Title: Proteome of human RWPE-1 benign prostate epithelial cells grown in MEM with serum (rows 1–343 of 6873)

RWPE-1 is a non-malignant human prostate epithelial line immortalized with human papillomavirus 18. It is usually grown in keratinocyte serum-free medium, but here the cells were kept in minimum essential medium with fetal bovine serum so they could be compared directly with prostate cancer lines. Whole-cell lysates were analysed by data-independent label-free mass spectrometry.

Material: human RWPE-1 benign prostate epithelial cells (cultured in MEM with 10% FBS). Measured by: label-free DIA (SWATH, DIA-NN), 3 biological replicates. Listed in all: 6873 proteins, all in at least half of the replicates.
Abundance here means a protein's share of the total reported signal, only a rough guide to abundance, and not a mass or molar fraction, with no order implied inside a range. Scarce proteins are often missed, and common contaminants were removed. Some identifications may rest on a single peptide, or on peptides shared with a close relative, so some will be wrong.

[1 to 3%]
- H2BC12/H2BC12L/H2BC5/…, Histone H2B type 1-K
- H4C1, Histone H4

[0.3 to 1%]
- ACTB/ACTG1, Actin, cytoplasmic 1
- AHNAK, Neuroblast differentiation-associated protein AHNAK
- ALDOA, Fructose-bisphosphate aldolase A
- ANXA2, Annexin A2
- EEF1A1P5, Putative elongation factor 1-alpha-like 3
- EEF1D, Elongation factor 1-delta
- ENO1, Alpha-enolase
- GAPDH, Glyceraldehyde-3-phosphate dehydrogenase
- GSTP1, Glutathione S-transferase P
- H1-2, Histone H1.2
- H2AC11/H2AC7/H2AC20/…, Histone H2A type 1
- H2AC21, Histone H2A type 2-B
- H3-3A, Histone H3.3
- HSP90AA1, Heat shock protein HSP 90-alpha
- HSP90AB1, Heat shock protein HSP 90-beta
- HSPB1, Heat shock protein beta-1
- HSPE1, 10 kDa heat shock protein, mitochondrial
- KRT19, Keratin, type I cytoskeletal 19
- LDHA, L-lactate dehydrogenase A chain
- LDHB, L-lactate dehydrogenase B chain
- NPM1, Nucleophosmin
- PKM, Pyruvate kinase PKM
- PPIA, Peptidyl-prolyl cis-trans isomerase A
- PRDX1, Peroxiredoxin-1
- RPS27A, Ubiquitin-ribosomal protein eS31 fusion protein
- SFN, 14-3-3 protein sigma
- SLC25A5, ADP/ATP translocase 2
- TUBA1C, Tubulin alpha-1C chain
- TUBA4A, Tubulin alpha-4A chain
- TUBB4B, Tubulin beta-4B chain
- VDAC2, Non-selective voltage-gated ion channel VDAC2
- YWHAE, 14-3-3 protein epsilon
- YWHAZ, 14-3-3 protein zeta/delta

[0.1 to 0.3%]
- ACTA1, Actin, alpha skeletal muscle
- ACTN4, Alpha-actinin-4
- AHCY, Adenosylhomocysteinase
- ANXA1, Annexin A1
- ANXA5, Annexin A5
- ARF1, ADP-ribosylation factor 1
- ASS1, Argininosuccinate synthase
- ATP5F1A, ATP synthase F(1) complex subunit alpha, mitochondrial
- ATP5F1B, ATP synthase F(1) complex subunit beta, mitochondrial
- CANX, Calnexin
- CCT3, T-complex protein 1 subunit gamma
- CCT8, T-complex protein 1 subunit theta
- CFL1, Cofilin-1
- CKMT1A, Creatine kinase U-type, mitochondrial
- CLIC1, Chloride intracellular channel protein 1
- CLTC, Clathrin heavy chain 1
- CS, Citrate synthase, mitochondrial
- CYCS, Cytochrome c
- DDX5, Probable ATP-dependent RNA helicase DDX5
- EEF1B2, Elongation factor 1-beta
- EEF1G, Elongation factor 1-gamma
- EEF2, Elongation factor 2
- EIF4A1, Eukaryotic initiation factor 4A-I
- EIF5A, Eukaryotic translation initiation factor 5A-1
- EIF6, Eukaryotic translation initiation factor 6
- EZR, Ezrin
- GEMIN4, Gem-associated protein 4
- GLUD1, Glutamate dehydrogenase 1, mitochondrial
- GPI, Glucose-6-phosphate isomerase
- H1-5, Histone H1.5
- H2AZ1/H2AZ2, Histone H2A.Z
- H2BC26, Histone H2B type 3-B
- HINT1, Adenosine 5'-monophosphoramidase HINT1
- HK1, Hexokinase-1
- HNRNPA0, Heterogeneous nuclear ribonucleoprotein A0
- HNRNPA1, Heterogeneous nuclear ribonucleoprotein A1
- HNRNPA2B1, Heterogeneous nuclear ribonucleoproteins A2/B1
- HNRNPD, Heterogeneous nuclear ribonucleoprotein D0
- HNRNPF, Heterogeneous nuclear ribonucleoprotein F
- HNRNPK, Heterogeneous nuclear ribonucleoprotein K
- HNRNPU, Heterogeneous nuclear ribonucleoprotein U
- HSP90B1, Endoplasmin
- HSPA1A/HSPA1B, Heat shock 70 kDa protein 1A
- HSPA5, Endoplasmic reticulum chaperone BiP
- HSPA8, Heat shock cognate 71 kDa protein
- HSPA9, Stress-70 protein, mitochondrial
- HSPD1, 60 kDa heat shock protein, mitochondrial
- KRT8, Keratin, type II cytoskeletal 8
- LAMP1, Lysosome-associated membrane glycoprotein 1
- LMNA, Prelamin-A/C
- MDH1, Malate dehydrogenase, cytoplasmic
- MDH2, Malate dehydrogenase, mitochondrial
- MGST1, Microsomal glutathione S-transferase 1
- MIF, Macrophage migration inhibitory factor
- MT-CO2, Cytochrome c oxidase subunit 2
- NCL, Nucleolin
- NIBAN2, Protein Niban 2
- NME1, Nucleoside diphosphate kinase A
- NME2, Nucleoside diphosphate kinase B
- NONO, Non-POU domain-containing octamer-binding protein
- PA2G4, Proliferation-associated protein 2G4
- PARK7, Parkinson disease protein 7
- PDIA3, Protein disulfide-isomerase A3
- PFN1, Profilin-1
- PGAM1, Phosphoglycerate mutase 1
- PGK1, Phosphoglycerate kinase 1
- PHB1, Prohibitin 1
- PHGDH, D-3-phosphoglycerate dehydrogenase
- PPIB, Peptidyl-prolyl cis-trans isomerase B
- PRDX2, Peroxiredoxin-2
- PRDX5, Peroxiredoxin-5, mitochondrial
- PRDX6, Peroxiredoxin-6
- PSMA1, Proteasome subunit alpha type-1
- PTBP1, Polypyrimidine tract-binding protein 1
- PTMA, Prothymosin alpha
- RAB14, Ras-related protein Rab-14
- RACK1, Small ribosomal subunit protein RACK1
- RAN, GTP-binding nuclear protein Ran
- RPL10A, Large ribosomal subunit protein uL1
- RPL12, Large ribosomal subunit protein uL11
- RPL13, Large ribosomal subunit protein eL13
- RPL13A, Large ribosomal subunit protein uL13
- RPL18, Large ribosomal subunit protein eL18
- RPL22, Large ribosomal subunit protein eL22
- RPL26, Large ribosomal subunit protein uL24
- RPL27, Large ribosomal subunit protein eL27
- RPL27A, Large ribosomal subunit protein uL15
- RPL35, Large ribosomal subunit protein uL29
- RPL35A, Large ribosomal subunit protein eL33
- RPL4, Large ribosomal subunit protein uL4
- RPL6, Large ribosomal subunit protein eL6
- RPL7, Large ribosomal subunit protein uL30
- RPL9, Large ribosomal subunit protein uL6
- RPLP0, Large ribosomal subunit protein uL10
- RPLP2, Large ribosomal subunit protein P2
- RPS10, Small ribosomal subunit protein eS10
- RPS12, Small ribosomal subunit protein eS12
- RPS13, Small ribosomal subunit protein uS15
- RPS15A, Small ribosomal subunit protein uS8
- RPS16, Small ribosomal subunit protein uS9
- RPS18, Small ribosomal subunit protein uS13
- RPS19, Small ribosomal subunit protein eS19
- RPS25, Small ribosomal subunit protein eS25
- RPS3, Small ribosomal subunit protein uS3
- RPS3A, Small ribosomal subunit protein eS1
- RPS4X, Small ribosomal subunit protein eS4, X isoform
- RPS6, Small ribosomal subunit protein eS6
- RPS8, Small ribosomal subunit protein eS8
- RPS9, Small ribosomal subunit protein uS4
- RPSA, Small ribosomal subunit protein uS2
- S100A2, Protein S100-A2
- SET, Protein SET
- SLC25A3, Solute carrier family 25 member 3
- SLC3A2, Amino acid transporter heavy chain SLC3A2
- SRSF3, Serine/arginine-rich splicing factor 3
- SRSF6, Serine/arginine-rich splicing factor 6
- STOM, Stomatin
- SYNCRIP, Heterogeneous nuclear ribonucleoprotein Q
- TAGLN2, Transgelin-2
- TALDO1, Transaldolase
- TKT, Transketolase
- TPI1, Triosephosphate isomerase
- TPM4, Tropomyosin alpha-4 chain
- TUBB, Tubulin beta chain
- TXN, Thioredoxin
- VDAC1, Non-selective voltage-gated ion channel VDAC1
- YWHAB, 14-3-3 protein beta/alpha
- YWHAG, 14-3-3 protein gamma
- ZNF324/ZNF324B, Zinc finger protein 324A

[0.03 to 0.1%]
- ADK, Adenosine kinase
- AK1, Adenylate kinase isoenzyme 1
- AK2, Adenylate kinase 2, mitochondrial
- ALDOC, Fructose-bisphosphate aldolase C
- ANP32A, Acidic leucine-rich nuclear phosphoprotein 32 family member A
- ANP32B, Acidic leucine-rich nuclear phosphoprotein 32 family member B
- ANXA8, Annexin A8
- APRT, Adenine phosphoribosyltransferase
- ATP1A1, Sodium/potassium-transporting ATPase subunit alpha-1
- ATP5F1C, ATP synthase F(1) complex subunit gamma, mitochondrial
- ATP5MG, ATP synthase F(0) complex subunit g, mitochondrial
- ATP5PO, ATP synthase peripheral stalk subunit OSCP, mitochondrial
- CALM1/CALM2/CALM3, Calmodulin-1
- CALR, Calreticulin
- CAP1, Adenylyl cyclase-associated protein 1
- CAPZA1, F-actin-capping protein subunit alpha-1
- CAV1, Caveolin-1
- CAVIN1, Caveolae-associated protein 1
- CBR1, Carbonyl reductase [NADPH] 1
- CCT2, T-complex protein 1 subunit beta
- CCT4, T-complex protein 1 subunit delta
- CCT5, T-complex protein 1 subunit epsilon
- CCT6A, T-complex protein 1 subunit zeta
- CCT7, T-complex protein 1 subunit eta
- CCZ1B/CCZ1, Vacuolar fusion protein CCZ1 homolog B
- CKB, Creatine kinase B-type
- COX4I1, Cytochrome c oxidase subunit 4 isoform 1, mitochondrial
- COX5B, Cytochrome c oxidase subunit 5B, mitochondrial
- CSE1L, Exportin-2
- CSTB, Cystatin-B
- CTSD, Cathepsin D
- CYC1, Cytochrome c1, heme protein, mitochondrial
- DARS1, Aspartate--tRNA ligase, cytoplasmic
- DDX39B, Spliceosome RNA helicase DDX39B
- DDX3X, ATP-dependent RNA helicase DDX3X
- DLST, Dihydrolipoyllysine-residue succinyltransferase component of 2-oxoglutarate dehydrogenase complex, mitochondrial
- DNAJB1, DnaJ homolog subfamily B member 1
- DSP, Desmoplakin
- DSTN, Destrin
- EBP, 3-beta-hydroxysteroid-Delta(8),Delta(7)-isomerase
- EIF2S1, Eukaryotic translation initiation factor 2 subunit 1
- EIF2S3, Eukaryotic translation initiation factor 2 subunit 3
- EPRS1, Bifunctional glutamate/proline--tRNA ligase
- ETFA, Electron transfer flavoprotein subunit alpha, mitochondrial
- ETFB, Electron transfer flavoprotein subunit beta
- FAU, Ubiquitin-like FUBI-ribosomal protein eS30 fusion protein
- FBL, rRNA 2'-O-methyltransferase fibrillarin
- FTH1, Ferritin heavy chain
- FUBP1, Far upstream element-binding protein 1
- FUS, RNA-binding protein FUS
- G3BP1, Ras GTPase-activating protein-binding protein 1
- GANAB, Neutral alpha-glucosidase AB
- GCLC, Glutamate--cysteine ligase catalytic subunit
- GDI2, Rab GDP dissociation inhibitor beta
- GLRX3, Glutaredoxin-3
- GNAS, Guanine nucleotide-binding protein G(s) subunit alpha isoforms XLas
- GOT1, Aspartate aminotransferase, cytoplasmic
- GOT2, Aspartate aminotransferase, mitochondrial
- GSTO1, Glutathione S-transferase omega-1
- H1-4, Histone H1.4
- H3-7, Histone H3-7
- HADHA, Trifunctional enzyme subunit alpha, mitochondrial
- HADHB, Trifunctional enzyme subunit beta, mitochondrial
- HDGF, Hepatoma-derived growth factor
- HMGB1, High mobility group protein B1
- HNRNPAB, Heterogeneous nuclear ribonucleoprotein A/B
- HNRNPC, Heterogeneous nuclear ribonucleoproteins C1/C2
- HNRNPM, Heterogeneous nuclear ribonucleoprotein M
- HSD17B10, 3-hydroxyacyl-CoA dehydrogenase type-2
- HSD17B4, Peroxisomal multifunctional enzyme type 2
- HSPA4, Heat shock 70 kDa protein 4
- IDH1, Isocitrate dehydrogenase [NADP] cytoplasmic
- IL18, Interleukin-18
- ILF2, Interleukin enhancer-binding factor 2
- IQGAP1, Ras GTPase-activating-like protein IQGAP1
- JUP, Junction plakoglobin
- LGALS3, Galectin-3
- LONP1, Lon protease homolog, mitochondrial
- MAPRE1, Microtubule-associated protein RP/EB family member 1
- MARCKS, Myristoylated alanine-rich C-kinase substrate
- MTHFD1, C-1-tetrahydrofolate synthase, cytoplasmic
- MYH9, Myosin-9
- MYL6, Myosin light polypeptide 6
- NASP, Nuclear autoantigenic sperm protein
- NUTF2, Nuclear transport factor 2
- P4HB, Protein disulfide-isomerase
- PABPC1, Polyadenylate-binding protein 1
- PAICS, Bifunctional phosphoribosylaminoimidazole carboxylase/phosphoribosylaminoimidazole succinocarboxamide synthetase
- PARP1, Poly [ADP-ribose] polymerase 1
- PCBP1, Poly(rC)-binding protein 1
- PCBP2, Poly(rC)-binding protein 2
- PCNA, Proliferating cell nuclear antigen
- PDLIM1, PDZ and LIM domain protein 1
- PEBP1, Phosphatidylethanolamine-binding protein 1
- PGD, 6-phosphogluconate dehydrogenase, decarboxylating
- PHB2, Prohibitin-2
- PLEC, Plectin
- PLS3, Plastin-3
- PPA1, Inorganic pyrophosphatase
- PPA2, Inorganic pyrophosphatase 2, mitochondrial
- PRDX3, Thioredoxin-dependent peroxide reductase, mitochondrial
- PSMA3, Proteasome subunit alpha type-3
- PSMA4, Proteasome subunit alpha type-4
- PSMA5, Proteasome subunit alpha type-5
- PSMA6, Proteasome subunit alpha type-6
- PSMA7, Proteasome subunit alpha type-7
- PSMB1, Proteasome subunit beta type-1
- PSMB4, Proteasome subunit beta type-4
- PSME1, Proteasome activator complex subunit 1
- PTGES, Prostaglandin E synthase
- RAB11B, Ras-related protein Rab-11B
- RAB4A, Ras-related protein Rab-4A
- RAB5B, Ras-related protein Rab-5B
- RAB7A, Ras-related protein Rab-7a
- RAC1, Ras-related C3 botulinum toxin substrate 1
- RAP1A, Ras-related protein Rap-1A
- RBBP7, Histone-binding protein RBBP7
- RECQL, ATP-dependent DNA helicase Q1
- RHOA, Transforming protein RhoA
- RPL10, Large ribosomal subunit protein uL16
- RPL11, Large ribosomal subunit protein uL5
- RPL14, Large ribosomal subunit protein eL14
- RPL15, Large ribosomal subunit protein eL15
- RPL17, Large ribosomal subunit protein uL22
- RPL19, Large ribosomal subunit protein eL19
- RPL21, Large ribosomal subunit protein eL21
- RPL23, Large ribosomal subunit protein uL14
- RPL23A, Large ribosomal subunit protein uL23
- RPL24, Large ribosomal subunit protein eL24
- RPL28, Large ribosomal subunit protein eL28
- RPL3, Large ribosomal subunit protein uL3
- RPL31, Large ribosomal subunit protein eL31
- RPL34, Large ribosomal subunit protein eL34
- RPL5, Large ribosomal subunit protein uL18
- RPL7A, Large ribosomal subunit protein eL8
- RPL8, Large ribosomal subunit protein uL2
- RPS11, Small ribosomal subunit protein uS17
- RPS14, Small ribosomal subunit protein uS11
- RPS17, Small ribosomal subunit protein eS17
- RPS2, Small ribosomal subunit protein uS5
- RPS20, Small ribosomal subunit protein uS10
- RPS26, Small ribosomal subunit protein eS26
- RPS28, Small ribosomal subunit protein eS28
- RPS7, Small ribosomal subunit protein eS7
- RUVBL1, RuvB-like 1
- S100A10, Protein S100-A10
- S100A11, Protein S100-A11
- SAR1A, Small COPII coat GTPase SAR1A
- SERPINB5, Serpin B5
- SFPQ, Splicing factor, proline- and glutamine-rich
- SHMT2, Serine hydroxymethyltransferase, mitochondrial
- SLC25A6, ADP/ATP translocase 3
- SLC7A5, Large neutral amino acids transporter small subunit 1
- SNRPB, Small nuclear ribonucleoprotein-associated proteins B and B'
- SNRPD1, Small nuclear ribonucleoprotein Sm D1
- SNRPD3, Small nuclear ribonucleoprotein Sm D3
- SNRPE, Small nuclear ribonucleoprotein E
- SOD1, Superoxide dismutase [Cu-Zn]
- SRP9, Signal recognition particle 9 kDa protein
- SRSF1, Serine/arginine-rich splicing factor 1
- SRSF2, Serine/arginine-rich splicing factor 2
- SSB, Lupus La protein
- STIP1, Stress-induced-phosphoprotein 1
- SUB1, Activated RNA polymerase II transcriptional coactivator p15
- SUMO2, Small ubiquitin-related modifier 2
- TACSTD2, Tumor-associated calcium signal transducer 2
- TBCA, Tubulin-specific chaperone A
- TCP1, T-complex protein 1 subunit alpha
- TMCO1, Calcium load-activated calcium channel
- TRAP1, Heat shock protein 75 kDa, mitochondrial
- TUFM, Elongation factor Tu, mitochondrial
- TXNDC17, Thioredoxin domain-containing protein 17
- UBA1, Ubiquitin-like modifier-activating enzyme 1
- UBE2N, Ubiquitin-conjugating enzyme E2 N
- UQCRQ, Cytochrome b-c1 complex subunit 8
- VAPA, Vesicle-associated membrane protein-associated protein A
- VCP, Transitional endoplasmic reticulum ATPase
- XRCC5, X-ray repair cross-complementing protein 5
- XRCC6, X-ray repair cross-complementing protein 6

Histones, glycolytic enzymes and chaperones rank at the top, as expected for a whole-cell lysate. Epithelial proteins such as keratin 19, annexin A2, 14-3-3 sigma and AHNAK are prominent. Glutathione S-transferase P is also among the most abundant proteins, along with several peroxiredoxins and thioredoxin.